# FMP33 – Mitochondrial membrane protein FMP33 in Saccharomyces cerevisiae

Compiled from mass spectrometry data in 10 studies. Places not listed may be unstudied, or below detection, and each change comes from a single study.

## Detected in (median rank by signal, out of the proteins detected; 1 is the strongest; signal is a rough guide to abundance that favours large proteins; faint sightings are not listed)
• cultured cells	#2500 of 3700 (3 studies, 1700 to 2500)

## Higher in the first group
• wild-type Saccharomyces cerevisiae cells grown in SCD medium | tunicamycin (4 h) vs untreated | quantified only in WT tunicamycin 4 h (n=4)
• Saccharomyces cerevisiae BY4741 cells | 2 h glycerol at 37°C vs glucose, wild type | quantified only in WT glycerol (n=4)
• mitochondria isolated from Saccharomyces cerevisiae YPH499 cells | 37 °C vs 23 °C in wild type | 1.5× (n=4)

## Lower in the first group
• Saccharomyces cerevisiae W303-derived yeast cells | atg13 pho81 double deletion vs wild type, both under nitrogen starvation | quantified only in WT N-starved (n=3)
• mitochondria isolated from Saccharomyces cerevisiae YPH499 cells | Sam37 S194E,S199E,T201E phosphomimetic mutant vs wild type, both at 37 °C | 1.6× (n=4)

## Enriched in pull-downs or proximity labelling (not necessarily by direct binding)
• Protein A affinity purifications from Saccharomyces cerevisiae mitochondria | Mic60-PA pull-down vs untagged wild-type control | 5.9× (n=4)
• anti-FLAG pull-downs from lysed mitochondria of Saccharomyces cerevisiae | Phb2-FLAG pull-down vs untagged wild-type control, LDS elution | 4.7× (n=3)
• Psd1-His containing complexes from mitochondria of Saccharomyces cerevisiae | Psd1-His vs untagged wild type | 11× (n=4)